rpl39 Large ribosomal subunit protein eL39 in Danio rerio

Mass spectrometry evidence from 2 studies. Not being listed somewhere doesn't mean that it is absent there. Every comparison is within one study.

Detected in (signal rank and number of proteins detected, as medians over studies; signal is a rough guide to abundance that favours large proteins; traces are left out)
* liver  #280 of 5200 (1 study)
* PAC2 cells  #730 of 6400 (1 study)

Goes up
* zebrafish PAC2 embryonic cell line cultured cells; day 28 (late stationary phase) vs day 4 (early exponential phase): 1.7× (n=3)